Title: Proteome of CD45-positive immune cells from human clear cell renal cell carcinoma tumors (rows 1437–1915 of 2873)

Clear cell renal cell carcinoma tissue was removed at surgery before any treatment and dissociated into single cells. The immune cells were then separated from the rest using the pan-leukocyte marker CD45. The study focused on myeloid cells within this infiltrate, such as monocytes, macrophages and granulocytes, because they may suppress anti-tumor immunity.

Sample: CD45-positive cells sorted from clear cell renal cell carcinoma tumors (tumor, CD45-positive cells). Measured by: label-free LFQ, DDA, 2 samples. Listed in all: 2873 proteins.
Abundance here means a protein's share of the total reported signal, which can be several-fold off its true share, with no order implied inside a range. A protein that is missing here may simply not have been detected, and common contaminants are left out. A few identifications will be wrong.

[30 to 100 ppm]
  ACOT13
  ACSS1
  AGK
  AGO2
  AGPS
  ALDH5A1
  APCS
  APOL1
  APOL2
  ARHGAP9
  ARHGEF6
  BID
  BZW1
  CALD1
  CAMK2G
  CAST
  CAVIN3
  CBR4
  CD36
  CDK5RAP3
  CEACAM1
  CHMP4A
  CLIC4
  CMPK1
  COPS6
  COX7C
  CPSF6
  CRISP3
  CSE1L
  CSK
  CSNK2A1/CSNK2A3
  CST3
  CTBP1
  CUL3
  DAB2
  DAZAP1
  DBT
  DCUN1D1
  DDX23
  DIABLO
  DNAJC5
  DPP7
  EFR3A
  EIF3H
  EIF3M
  EMD
  ENPP3
  ENTPD1
  EPB41L3
  ERAP2
  ETFDH
  F5
  FAM98B
  FEN1
  FKBP15
  FUBP1
  G3BP1
  GBP1
  GBP2
  GET3
  GGT1/GGT3P/GGT2P
  GMPR2
  GNG12
  GPLD1
  GSPT1
  GSS
  GZMH
  HEBP1
  HGS
  HIBCH
  HNRNPAB
  HSD17B8
  IGHV1-3/IGHV1-8/IGHV1-69D/…
  IGKV2-28/IGKV2D-28/IGKV2-40/…
  IGKV3D-20/IGKV3-20
  IGKV4-1
  ISG15
  ISG20
  IST1
  KTN1
  LAMTOR4
  LANCL1
  LIMA1
  LIPA
  LPXN
  LRP1
  LSM2
  MAOA
  MAP2K3
  MCTS1
  MGAM
  MGST3
  MICOS13
  MMUT
  MRPS18B
  MSRA
  MT-ATP6
  MX1
  MYO18A
  NDUFA13
  NDUFB4
  NDUFS7
  NES
  NFKB1
  NIT2
  NMES1
  NOP10
  NPLOC4
  NUCB2
  NUP133
  NUP50
  PDK1
  PDP1
  PF4V1
  PHF5A
  PLOD1
  PLOD2
  PLPBP
  PMPCA
  POFUT1
  PON2
  PPM1B
  PROC
  PSMA3
  PSMB4
  PSMB9
  PSMC2
  PSMD8
  PSPC1
  PUF60
  RAD21
  RANGAP1
  RARS1
  RER1
  RNASE4
  RNASE6
  RO60
  RP2
  RPA2
  RPL13A
  RPS6KA1
  RRAGA/RRAGB
  SEC61B
  SERBP1
  SF3B4
  SGTA
  SLC25A12
  SNX1
  SNX2
  SNX5
  SNX6
  SPP2
  SRP72
  SRPRB
  STAT2
  STK24
  TARS1
  THEMIS2
  TIMM10
  TKFC
  TM9SF3
  TMX3
  TNFAIP8L2
  TOMM40
  TRAF3IP3
  TRIM21
  TRIM25
  VAMP8
  VPS4A
  VTA1
  WARS2
  WDFY1

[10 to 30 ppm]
  AARS1
  ACAD8
  ACAP1
  ACAT2
  ADD2
  ADSL
  AGT
  AGXT2
  AIMP2
  ALDH16A1
  ALDH3B1
  ALDOC
  ALG2
  ANK3
  ANO6
  AP3D1
  ARGLU1
  ARL8A
  ARPC5L
  ATP13A1
  ATP1B3
  ATP2B4
  ATP6V1C1
  ATP6V1G3
  AUH
  BACC1
  BCAS2
  BCKDHB
  BCKDK
  BCL2L13
  BIN2
  BOLA2
  BROX
  BTF3L4
  CAMK2D
  CARHSP1
  CCDC47
  CCL20
  CD2
  CD48
  CD81
  CFHR1
  CHCHD4
  CHERP
  CHID1
  CHIT1
  CHMP1A
  CIRBP
  CISD2
  CLIC2
  CLPP
  CLTB
  CMC1
  CMC4
  CNBP
  CNN3
  CNP
  COL6A3
  COL8A1
  COPS2
  COPS5
  COQ5
  COQ9
  CREB1
  CRIP2
  CRLF3
  CRYM
  CTCF
  CTNNB1
  CYBC1
  DCAF8
  DCPS
  DGLUCY
  DHTKD1
  DNAJB1
  DNAJC8
  DNM1L
  DOCK10
  DOCK11
  DOK3
  DPM1
  DPY30
  DR1
  DTX3L
  DYNC1I2
  EBP
  ECHDC1
  EEF1E1
  EFEMP1
  EHHADH
  EIF2AK2
  EIF3C/EIF3CL
  EIF3E
  EIF3F
  EIF3I
  EIF4G1
  EMC8
  ENPEP
  EPB41L2
  ERLIN1
  ETF1
  FAM120A
  FBLN1
  FBP1
  FGD3
  FHL1
  FIP1L1
  FKBP3
  FKBP4
  FNTA
  FOLR2
  FSCN1
  FUBP3
  FUS
  FXN
  GALK1
  GALM
  GART
  GCSH
  GFM1
  GHITM
  GIT1
  GLRX5
  GLUL
  GMPR
  GNA13
  GNG10
  GPS1
  GRK2
  GRK6
  GZMK
  HBQ1
  HDAC2
  HMOX2
  HPCAL1
  IBA57
  ICAM1
  IFI35
  IGF2
  IGFBP3
  IGHD
  IGHG4
  IGHV3-7/IGHV3-21/IGHV3-48/…
  IGKV1-5
  L2HGDH
  LACTB2
  LILRA3
  LNPEP
  LRCH4
  LSM4
  LSM6
  LXN
  MAP4
  MBNL1
  MCEMP1
  MGLL
  MOB4
  MRE11
  MRPL12
  MRPS25
  MX2
  MYL9
  MYLK
  NAAA
  NAGLU
  NCOR1
  NDUFA3
  NDUFB3
  NDUFB8
  NDUFC2
  NFIA
  NFS1
  NHERF1
  NLRC4
  NMI
  NPTN
  NSFL1C
  NTPCR
  NUP214
  OAT
  OSBPL9
  OTULINL
  PAFAH1B2
  PAFAH1B3
  PARP9
  PC
  PCYT1A
  PDCD6
  PDHX
  PDK3
  PDLIM7
  PEA15
  PEPD
  PFAS
  PFKFB2
  PGAM5
  PGRMC2
  PHYH
  PIGR
  PLBD1
  PLEKHA7
  PLIN2
  PLXNB2
  POLR2B
  POLR2C
  POSTN
  PPP1R12A
  PPP1R13L
  PPP2R2A
  PPP3CA/PPP3CB/PPP3CC
  PREP
  PRG3
  PRKAG1
  PRKAR2A
  PRMT1
  PRPF38A
  PRPSAP1
  PRPSAP2
  PRXL2A
  PSMB10
  PSMB2
  PSMD3
  PTK2B
  PTPMT1
  PTTG1IP
  QKI
  RAB5B
  RAB8A
  RAE1
  RBM15
  RBM4/RBM4B
  RCN3
  RDH13
  RGS14
  RMDN3
  RNASE2
  RPA3
  RPL27
  RPL29
  RPL31
  RPL35
  RPL36AL/RPL36A
  RPS25
  RPS6KA3
  RRAGC/RRAGD
  RSL1D1
  SARDH
  SARNP
  SARS1
  SARS2
  SART3
  SCO1
  SEC31A
  SEH1L
  SERPINA3
  SERPINB6
  SERPING1
  SF1
  SF3B6
  SLC16A3
  SLC2A1
  SLC35A4
  SLC3A2
  SLFN5
  SNRPE
  SRSF5
  STRAP
  SYNE1
  SYNE2
  TBL2
  TFG
  THUMPD1
  TIMM50
  TIMM8A
  TIMP1
  TIMP3
  TK2
  TLR2
  TLR3
  TMEM109
  TOM1
  TOMM22
  TPP2
  TRA2A
  TRMT10C
  TXNL1
  U2SURP
  UBA2
  UBE2O
  UBE2V2
  UGT1A9/UGT1A8
  UPF1
  UQCRQ
  USO1
  USP7
  VAPB
  VPS13C
  VPS26A
  VPS26B
  VPS4B
  VSIR
  VWF
  WASL
  WDR5
  XPO7
  ZMPSTE24
  ZNF512